Prothymosin alpha (PTMA), Homo sapiens [P06454] (entries 1 to 287 of 1150)

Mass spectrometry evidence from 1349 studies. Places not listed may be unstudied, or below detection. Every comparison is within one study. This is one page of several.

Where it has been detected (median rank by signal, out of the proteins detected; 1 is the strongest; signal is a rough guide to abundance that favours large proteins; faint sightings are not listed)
* telencephalic organoids — #1 of 5900 (1 study)
* double-positive cells — #1 of 5800 (1 study)
* neurons — #1 of 5800 (1 study)
* iPSC-derived midbrain progenitor cells — #8 of 6700 (1 study)
* HEK293 Flp-In cells — #12 of 8400 (1 study)
* blastocyst — #15 of 5800 (1 study)
* NLF cells — #16 of 3600 (1 study)
* lymphoma cell lines — #29 of 9100 (1 study)
* BLM cells — #28 of 7700 (1 study)
* Flp-In 293 cells — #28 of 7700 (1 study)
* jejunal enteroids — #32 of 6700 (1 study)
* brain endothelial cells — #41 of 8500 (1 study)
* COR-L24 cells — #41 of 8500 (1 study)
* Huh-7 Lunet cells — #24 of 2700 (1 study)
* Huh7 xenograft tumor (Homo sapiens with Mus musculus) — #31 of 4400 (1 study)
* Huh7 cells (Homo sapiens with Poliovirus) — #20 of 1800 (1 study)
* BEAS-2B cells — #20 of 1700 (2 studies, 12 to 29)
* lung endothelial cells — #46 of 8500 (1 study)
* U1 cells (Homo sapiens with Human immunodeficiency virus 1) — #41 of 6400 (1 study)
* 143B cells — #35 of 4500 (1 study)
* microglia — #48 of 7200 (1 study)
* Huh7 cells (Homo sapiens with Zika virus) — #25 of 1800 (1 study)
* iPSC-derived midbrain dopaminergic neurons — #50 of 6800 (2 studies, 36 to 64)
* Huh7 cells (Homo sapiens with Dengue virus) — #26 of 1800 (1 study)
* endothelial colony forming cells — #58 of 8300 (1 study)
* kidney endothelial cells — #59 of 8500 (1 study)
* cardiac endothelial cells — #60 of 8400 (1 study)
* NBL-S cells — #41 of 3900 (1 study)
* IGROV1 cells — #48 of 5200 (1 study)
* SK-BR-3 cells — #51 of 5600 (3 studies, 10 to 2400)
* WM989-A6-G3 cells — #12 of 280 (1 study)
* CD8+ CAR-T cells — #58 of 6400 (1 study)
* CD34+ bone marrow cells — #47 of 4100 (1 study)
* iPSC-derived cardiomyocyte differentiation culture — #49 of 4400 (1 study)
* liver endothelial cells — #71 of 8400 (1 study)
* HEL cells — #59 of 5500 (1 study)
* KG-1a cells — #63 of 6000 (1 study)
* MOLM-13 cells — #72 of 7600 (2 studies, 28 to 120)
* PSN1 cells — #78 of 8900 (1 study)
* SUP-T1 cells — #43 of 2700 (2 studies, 9 to 77)
* MCF7-TR cells — #30 of 1300 (1 study)
* colon cancer cells — #67 of 6100 (1 study)
* SK-MEL-147 cells — #79 of 8000 (1 study)
* blood outgrowth endothelial cells — #82 of 8300 (1 study)
* SEM cells — #82 of 8100 (1 study)
* mobilized peripheral blood CD34+ cells — #83 of 8300 (1 study)
* HMy2.C1R cells — #81 of 7700 (1 study)
* KMS-34 cells — #63 of 4700 (1 study)
* SK-N-BE(2)-C cells — #64 of 4700 (1 study)
* PLB-985 cells — #72 of 5900 (1 study)
* OCI-AML5 cells — #73 of 5900 (1 study)
* IMR-32 cells — #54 of 3200 (1 study)
* leukemic stem/progenitor cells — #85 of 7800 (1 study)
* jejunal mucosa — #78 of 6400 (1 study)
* A375R cells — #74 of 5600 (1 study)
* NT2 cells — #77 of 6100 (2 studies, 11 to 140)
* HCT-15 cells — #76 of 5900 (2 studies, 44 to 110)
* Huh7 cells (Homo sapiens with SARS coronavirus) — #81 of 6500 (1 study)
* BT-474 cells — #79 of 6100 (3 studies, 26 to 2000)
* gingival fibroblasts (Homo sapiens with Human alphaherpesvirus 1) — #73 of 5200 (1 study)
* MEG-01 cells — #88 of 7300 (2 studies, 13 to 160)
* RCC4 cells — #83 of 6300 (1 study)
* Mono-Mac-6 cells — #82 of 6000 (1 study)
* colorectal cancer organoids — #84 of 6200 (3 studies, 41 to 1200)
* frontal lobe — #59 of 3000 (1 study)
* medial ganglionic eminence — #30 of 760 (1 study)
* ES-2 cells — #76 of 4800 (1 study)
* LX-2 cells — #96 of 7300 (2 studies, 25 to 170)
* tumor interstitial fluid — #53 of 2200 (1 study)
* CaOV3 cells — #80 of 5000 (1 study)
* HPB-ALL cells — #66 of 3200 (1 study)
* iPSC-derived neural stem cells — #45 of 1500 (1 study)
* articular chondrocytes — #74 of 4000 (2 studies, 73 to 76)
* NCI-H292 cells — #92 of 6000 (1 study)
* AC16 cells — #98 of 6500 (2 studies, 81 to 120)
* SW1463 cells — #120 of 8600 (1 study)
* CD34+ hematopoietic stem/progenitor cells — #100 of 7000 (1 study)
* KURAMOCHI cells — #89 of 5100 (1 study)
* CD8+ T cells — #61 of 2400 (4 studies, 29 to 190)
* CD3+ T cells — #70 of 3100 (1 study)
* dermal interstitial fluid — #46 of 1300 (1 study)
* lateral ganglionic eminence — #37 of 770 (1 study)
* conventional CD4+ T cells — #74 of 3000 (1 study)
* lymph — #22 of 250 (1 study)
* NIH:OVCAR-3 cells — #97 of 4900 (1 study)
* striatum — #41 of 840 (1 study)
* 451Lu cells — #91 of 4000 (1 study)
* dorsal subventricular zone — #41 of 770 (1 study)
* CD4+ CAR-T cells — #110 of 5100 (1 study)
* mammary xenograft tumor (Homo sapiens with Mus musculus) — #130 of 8100 (1 study)
* SIG-M5 cells — #120 of 5800 (1 study)
* colon organoids — #110 of 4800 (2 studies, 17 to 200)
* regulatory T cells — #85 of 3100 (1 study)
* EOL-1 cells — #120 of 5900 (1 study)
* OVSAHO cells — #110 of 5000 (1 study)
* LM3 cells — #110 of 5300 (1 study)
* oral squamous cell carcinoma tissue — #64 of 1700 (1 study)
* induced regulatory T cells — #92 of 3500 (1 study)
* melanoma — #140 of 7300 (3 studies, 100 to 3600)
* HEL92.1.7 cells — #130 of 5800 (1 study)
* bone marrow leukemic blasts — #77 of 2200 (1 study)
* EBC-1 cells — #120 of 5000 (2 studies, 94 to 140)
* THP-1 cells — #110 of 4600 (16 studies, middle half 44 to 260)
* SNU-475 cells — #55 of 1000 (1 study)
* OVCAR-3 cells — #150 of 7300 (3 studies, 97 to 2100)
* MD55A3 cells — #160 of 7700 (1 study)
* colon goblet cells — #150 of 6800 (1 study)
* SET-2 cells — #140 of 5900 (1 study)
* 293T cells (Homo sapiens with Severe acute respiratory syndrome coronavirus 2) — #160 of 7600 (1 study)
* monocytes — #100 of 3000 (3 studies, 98 to 160)
* HEK293A cells — #130 of 4400 (1 study)
* 293T cells — #170 of 7600 (1 study)
* LOUCY cells — #120 of 3600 (1 study)
* transplanted colon organoids — #140 of 4700 (1 study)
* HCT116 cells — #140 of 5100 (32 studies, middle half 55 to 460)
* duodenum — #74 of 1300 (2 studies, 48 to 100)
* AML blasts — #150 of 5000 (1 study)
* Capan-2 cells — #100 of 2400 (3 studies, 51 to 310)
* intestine — #100 of 2400 (2 studies, 21 to 180)
* iPSC-derived neural stem cells (Homo sapiens with Dengue virus) — #80 of 1500 (1 study)
* SK-MEL-2 cells — #170 of 6600 (1 study)
* HK-2 cells — #140 of 4600 (2 studies, 120 to 170)
* BeWo b30 cells — #130 of 4000 (1 study)
* H460 cells — #150 of 4800 (2 studies, 73 to 220)
* MCF10A cells — #150 of 4500 (10 studies, middle half 130 to 350)
* KG-1 cells — #170 of 6000 (1 study)
* C3A cells — #130 of 3400 (1 study)
* CD8+ T cell clones — #120 of 2800 (1 study)
* HEK293 cells — #180 of 5900 (46 studies, middle half 53 to 630)
* JeKo-1 cells — #170 of 5500 (1 study)
* colon submucosa/wall — #120 of 3000 (1 study)
* OE33 cells — #150 of 4600 (2 studies, 140 to 170)
* RS4;11 cells — #170 of 5800 (1 study)
* CFPAC-1 cells — #110 of 2200 (2 studies, 95 to 120)
* SW48 cells — #140 of 3400 (1 study)
* PL-21 cells — #180 of 5700 (1 study)
* pluripotent stem cells — #180 of 5600 (1 study)
* activated CD4+ T cells — #140 of 3400 (1 study)
* melanoma tumor — #120 of 2700 (1 study)
* H1944 cells — #130 of 2700 (1 study)
* aortic endothelial cells — #190 of 6100 (2 studies, 36 to 350)
* SK-N-SH cells (Homo sapiens with Japanese encephalitis virus) — #140 of 3200 (1 study)
* iPSC-derived neural stem cells (Homo sapiens with Zika virus) — #96 of 1500 (1 study)
* MOLT-16 cells — #140 of 3400 (1 study)
* SW480 and SW620 cells — #150 of 3700 (1 study)
* SK-N-SH cells — #140 of 3300 (1 study)
* PANC-1 cells — #180 of 5300 (9 studies, middle half 53 to 250)
* HT-29 cells — #220 of 7500 (5 studies, 91 to 1100)
* OCI-AML2 cells — #170 of 4400 (2 studies, 51 to 290)
* HGEK-16 gingival keratinocytes — #140 of 3100 (1 study)
* peripheral blood leukemia cells — #190 of 5600 (3 studies, 190 to 420)
* U-937 cells — #180 of 4900 (7 studies, 65 to 860)
* BxPC-3 cells — #140 of 2800 (4 studies, 83 to 200)
* HAP1 cells — #220 of 7000 (11 studies, middle half 72 to 1100)
* KBM-7 cells — #230 of 7500 (1 study)
* UT-7 cells — #200 of 5900 (1 study)
* umbilical cord blood — #120 of 2200 (1 study)
* ALL-SIL cells — #160 of 3300 (1 study)
* SK-N-SH cells (Homo sapiens with West Nile virus) — #150 of 3200 (1 study)
* ML-2 cells — #210 of 5800 (1 study)
* MM6 cells — #210 of 5900 (1 study)
* trophectoderm stem cells — #150 of 3000 (1 study)
* jejunal enterocytes — #220 of 6200 (1 study)
* trophectoderm-like cells — #260 of 8600 (1 study)
* patient-derived glioblastoma cells — #180 of 4100 (1 study)
* PANC-1 and stellate cell co-culture — #130 of 2200 (1 study)
* CCRF-CEM cells — #170 of 3600 (1 study)
* AsPC-1 cells — #180 of 4000 (3 studies, 170 to 570)
* KCNR cells — #260 of 8700 (1 study)
* HL-60 cells — #210 of 5500 (4 studies, 14 to 320)
* HUVEC — #220 of 6000 (7 studies, 31 to 820)
* bone marrow mesenchymal progenitor cells — #170 of 3500 (1 study)
* T cells — #170 of 3300 (6 studies, 41 to 390)
* A431/CCKBR cells — #170 of 3500 (1 study)
* A2780 cells — #230 of 6100 (4 studies, 55 to 580)
* KKU-100 cells — #33 of 130 (1 study)
* P12-ICHIKAWA cells — #170 of 3300 (1 study)
* MIA PaCa-2 cells — #210 of 5200 (12 studies, middle half 78 to 400)
* DKFZ-BT40 cells — #220 of 5600 (1 study)
* JJN-3 cells — #270 of 8400 (1 study)
* ME-1 cells — #220 of 5800 (1 study)
* peripheral blood mononuclear cells — #230 of 5900 (5 studies, 150 to 860)
* pluripotent stem cell-derived neurons — #190 of 4100 (1 study)
* HGEK-16 gingival keratinocytes (Homo sapiens with Aggregatibacter actinomycetemcomitans) — #180 of 3300 (1 study)
* naive B cells — #180 of 3300 (2 studies, 130 to 220)
* ChiPS4 cells — #190 of 3900 (1 study)
* H1792 cells — #160 of 2900 (1 study)
* HD-MB03 cells — #200 of 4300 (2 studies, 32 to 370)
* iPSC-derived dopaminergic neurons — #290 of 8800 (1 study)
* Jurkat cells — #200 of 4400 (19 studies, middle half 38 to 250)
* Mast97 cells — #290 of 8700 (1 study)
* prostate cancer cells — #280 of 8400 (2 studies, 56 to 510)
* SUIT-2 cells — #150 of 2300 (2 studies, 76 to 220)
* A549-ACE2 cells — #240 of 5700 (3 studies, 190 to 3400)
* jejunum — #41 of 160 (1 study)
* pancreatic tumor — #280 of 7600 (3 studies, 200 to 2200)
* SKM-1 cells — #250 of 6000 (1 study)
* OVCAR-8 cells — #250 of 6000 (3 studies, 100 to 330)
* SK-HEP-1 cells — #200 of 3600 (1 study)
* intrahepatic cholangiocarcinoma cell lines — #170 of 2700 (1 study)
* MAST109 cells — #310 of 8700 (1 study)
* ovarian tumor — #280 of 7300 (3 studies, 14 to 280)
* VCaP cells — #260 of 6300 (2 studies, 170 to 360)
* OCI-AML3 cells — #220 of 4100 (3 studies, 76 to 460)
* LS174T cells — #240 of 4700 (2 studies, 180 to 290)
* HSB-2 cells — #200 of 3300 (1 study)
* HGEK-16 gingival keratinocytes (Homo sapiens with Aggregatibacter aphrophilus with Aggregatibacter actinomycetemcomitans) — #200 of 3300 (1 study)
* NCI-H2030 cells — #260 of 5600 (2 studies, 61 to 460)
* epithelial cells — #180 of 2900 (1 study)
* DLD-1 cells — #210 of 3800 (9 studies, middle half 130 to 500)
* HPAC cells — #170 of 2400 (3 studies, 84 to 320)
* Calu-3 cells — #300 of 7400 (2 studies, 110 to 490)
* K562 cells — #280 of 6100 (20 studies, middle half 110 to 1100)
* OMM2.3 cells — #200 of 3300 (1 study)
* HGEK-16 gingival keratinocytes (Homo sapiens with Aggregatibacter aphrophilus) — #210 of 3300 (1 study)
* SD-1 cells — #270 of 5700 (1 study)
* SKOV3-IP1 cells — #290 of 6300 (1 study)
* B cells — #240 of 4400 (2 studies, 130 to 350)
* PEER cells — #210 of 3400 (1 study)
* spinal cord — #100 of 820 (1 study)
* SCC-25 cells — #210 of 3300 (1 study)
* stem cell-derived islets — #260 of 4700 (1 study)
* KARPAS-45 cells — #220 of 3400 (1 study)
* Kasumi-1 cells — #240 of 4200 (3 studies, 30 to 400)
* MM.1S cells — #280 of 5600 (8 studies, middle half 56 to 380)
* RC-K8 cells — #330 of 7800 (1 study)
* subplate — #110 of 830 (1 study)
* diffuse intrinsic pontine glioma cells — #230 of 3800 (1 study)
* MV4-11 cells — #290 of 6000 (5 studies, 37 to 3000)
* H9 embryonic stem cells — #260 of 4600 (1 study)
* C1R cells — #180 of 2200 (1 study)
* metastatic pancreatic ductal adenocarcinoma tumor — #320 of 7000 (1 study)
* myotubes — #220 of 3500 (2 studies, 210 to 240)
* cerebellar white matter — #120 of 890 (1 study)
* PC-3 cells — #320 of 6600 (8 studies, middle half 190 to 620)
* RPTEC/TERT1 cells — #250 of 4000 (1 study)
* H1975 cells — #220 of 3000 (1 study)
* kidney organoids — #250 of 3800 (2 studies, 64 to 430)
* A549-ACE2 cells (Homo sapiens with Severe acute respiratory syndrome coronavirus 2) — #300 of 5700 (3 studies, 260 to 2800)
* HEK293T cells — #300 of 5500 (40 studies, middle half 160 to 690)
* naive T cells — #300 of 5400 (1 study)
* SH-SY5Y cells — #350 of 7100 (15 studies, middle half 100 to 880)
* pancreatic cancer cells — #350 of 7000 (2 studies, 90 to 600)
* Caki-1 cells — #200 of 2300 (2 studies, 150 to 250)
* 1BR3-hTERT cells — #360 of 7400 (1 study)
* AML cells — #330 of 6000 (3 studies, 150 to 2900)
* ascending colon — #200 of 2300 (1 study)
* SW620 cells — #310 of 5000 (6 studies, 34 to 2300)
* MDA-MB-436 cells — #180 of 1600 (1 study)
* lung microvascular endothelial cells — #300 of 4600 (1 study)
* dental pulp stem cells — #300 of 4400 (1 study)
* H441 cells — #390 of 7600 (3 studies, 340 to 530)
* intermediate monocytes — #290 of 4100 (1 study)
* skin tumor — #270 of 3500 (2 studies, 21 to 510)
* A549-ACE2 cells (Homo sapiens with Severe acute respiratory syndrome-related coronavirus) — #340 of 5700 (1 study)
* MDA-MB-231 cells — #290 of 4100 (37 studies, middle half 140 to 800)
* hepatic progenitor cells — #270 of 3400 (1 study)
* bone marrow — #290 of 3800 (2 studies, 150 to 430)
* stem cell-derived cardiomyocyte aggregates — #290 of 4000 (1 study)
* Hs 766T cells — #230 of 2400 (2 studies, 71 to 390)
* LPS141 cells — #380 of 6600 (1 study)
* pancreatic stellate cells — #240 of 2600 (2 studies, 160 to 320)
* NUGC cells — #220 of 2200 (1 study)
* NCI-H929 cells — #440 of 8500 (1 study)
* SK-N-BE(2) cells — #350 of 5600 (1 study)
* MOLT-4 cells — #360 of 5600 (2 studies, 61 to 650)
* BT-549 cells — #400 of 7000 (3 studies, 89 to 1300)
* circulating osteoprogenitor cells — #260 of 2900 (1 study)
* cerebral organoids — #380 of 6100 (6 studies, 63 to 4400)
* patient-derived tumoroids — #400 of 6600 (1 study)
* Ewing sarcoma cells — #420 of 7300 (1 study)
* MKN cells — #230 of 2200 (1 study)
* acute myeloid leukemia cells — #320 of 4300 (1 study)
* HPAF-II cells — #260 of 2700 (3 studies, 210 to 810)
* chronic lymphocytic leukemia cells — #310 of 3800 (3 studies, 260 to 1100)
* iPSC-derived macrophages — #310 of 3700 (3 studies, 140 to 440)
* HCCLM3 cells — #390 of 5800 (1 study)
* brain organoids (Homo sapiens with Oropouche virus) — #370 of 5200 (1 study)
* MCF7 cells — #320 of 4000 (33 studies, middle half 120 to 1300)
* HMEC-1 cells — #300 of 3300 (1 study)
* EA.hy926 cells — #460 of 7900 (2 studies, 46 to 870)
* skin organoid epidermis — #440 of 7100 (1 study)
* luminal progenitor cells — #400 of 5800 (1 study)
* ERα-CALUX cells — #360 of 4700 (1 study)
* thyroid gland — #340 of 4000 (3 studies, 74 to 1000)
* iPS cells — #310 of 3400 (5 studies, 37 to 570)
* LNCaP cells — #310 of 3400 (3 studies, 96 to 360)